## Homo sapiens TNNT3 Troponin T, fast skeletal muscle

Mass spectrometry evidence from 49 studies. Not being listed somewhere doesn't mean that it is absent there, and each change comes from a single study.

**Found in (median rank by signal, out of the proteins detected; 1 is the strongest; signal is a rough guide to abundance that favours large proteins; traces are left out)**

- skeletal muscle fibers; #13 of 2200 (7 studies, 6 to 160)
- type 2 skeletal muscle fibers; #14 of 1900 (1 study)
- soleus muscle; #44 of 4700 (2 studies, 30 to 59)
- skeletal muscle; #32 of 2100 (17 studies, middle half 22 to 51)
- muscle-tendon tissue; #40 of 3000 (1 study)
- skeletal muscle interstitial fluid; #25 of 380 (1 study)
- Huh7 xenograft tumor (Homo sapiens with Mus musculus); #240 of 4400 (1 study)
- type 1 skeletal muscle fibers; #210 of 1900 (1 study)
- anus; #370 of 2600 (1 study)
- pelvis bone marrow; #680 of 5500 (1 study)
- tonsil; #440 of 2200 (1 study)
- oral squamous cell carcinoma; #830 of 4600 (1 study)
- skull bone marrow; #810 of 4300 (1 study)
- thyroid; #670 of 2200 (1 study)
- outer annulus fibrosus; #590 of 1500 (1 study)
- vertebra bone marrow; #1100 of 5400 (1 study)
- midbrain organoids; #1300 of 6300 (1 study)
- skull; #1300 of 5100 (1 study)
- myotubes; #1200 of 3700 (2 studies, 170 to 2100)
- inner annulus fibrosus; #640 of 970 (1 study)
- sural nerve; #640 of 920 (1 study)
- pelvis; #1600 of 5400 (1 study)
- vertebra; #1600 of 5700 (1 study)
- stratum corneum; #1400 of 3500 (1 study)
- decidua; #1000 of 1900 (1 study)
- iPSC-derived myoblasts; #2200 of 5700 (1 study)
- metastatic pancreatic ductal adenocarcinoma tumor; #2700 of 7000 (1 study)
- head and neck squamous cell carcinoma tumor; #3600 of 9200 (1 study)
- Merkel cell carcinoma xenograft tumor (Homo sapiens with Mus musculus); #5200 of 11000 (1 study)
- retinal pigment epithelium; #4700 of 7100 (1 study)

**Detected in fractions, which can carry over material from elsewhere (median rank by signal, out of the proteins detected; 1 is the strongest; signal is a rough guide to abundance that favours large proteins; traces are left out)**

- skeletal muscle, mitochondria-enriched fraction; #110 of 1100 (1 study)
- angular gyrus, sarkosyl-insoluble fraction; #960 of 4000 (1 study)
- A549 cells, late endosomes (Homo sapiens with Influenza A virus); #1800 of 7200 (1 study)

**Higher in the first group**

- testosterone, follistatin and myokine cocktail combined vs untreated, in human embryonic stem cell-derived skeletal muscle myotubes (GENEA016 line) differentiated in culture: 1.8× (n=3)
- follistatin vs untreated, in human embryonic stem cell-derived skeletal muscle myotubes (GENEA016 line) differentiated in culture: 2.4× (n=3)
- differentiation day 1 (24 h) vs proliferating myoblasts (day -1), in immortalized human KM155C25 skeletal muscle satellite cells: 1.3× (n=3)
- differentiation day 2 (48 h) vs proliferating myoblasts (day -1), in immortalized human KM155C25 skeletal muscle satellite cells: 2.6× (n=3)
- differentiation day 3 (72 h) vs proliferating myoblasts (day -1), in immortalized human KM155C25 skeletal muscle satellite cells: 10× (n=3)
- differentiation day 4 (96 h) vs proliferating myoblasts (day -1), in immortalized human KM155C25 skeletal muscle satellite cells: 20× (n=3)
- IGF1 supplementation vs none, day 3 of differentiation, in primary human myotubes differentiated in culture from skeletal muscle myoblasts in serum-free medium: 6× (n=4)
- IGF1 supplementation vs none, day 5 of differentiation, in primary human myotubes differentiated in culture from skeletal muscle myoblasts in serum-free medium: 4.1× (n=4)
- IGF1 supplementation vs none, day 7 of differentiation, in primary human myotubes differentiated in culture from skeletal muscle myoblasts in serum-free medium: 2.9× (n=4)
- IGF1 supplementation vs none, day 8 of differentiation, in primary human myotubes differentiated in culture from skeletal muscle myoblasts in serum-free medium: 3.1× (n=4); this study has 4 more such comparisons

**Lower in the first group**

- 12 h after enzymatic dissociation vs undissociated monolayer, in human induced pluripotent stem cell-derived retinal pigment epithelium monolayers: 2.7× (n=3)
- 48 h after enzymatic dissociation vs undissociated monolayer, in human induced pluripotent stem cell-derived retinal pigment epithelium monolayers: 3.2× (n=3)
- long-term endurance training vs untrained, in men, in vastus lateralis skeletal muscle of adult men: 1.8× (n=9)
- long-term endurance training vs untrained, in women, in vastus lateralis skeletal muscle of adult women: 2× (n=8)

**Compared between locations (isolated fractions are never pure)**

- type II vs type I fibers, before training, in Homo sapiens skeletal muscle: 66× higher (n=12)
- type II vs type I fibers, before training, in Homo sapiens skeletal muscle: 25× higher (n=12)
- fast-twitch vs slow-twitch fibers, before training, in Homo sapiens skeletal muscle fibers: 17× higher (n=5)
- type 2 vs type 1 fibres, before training, in Homo sapiens: 34× higher (n=4)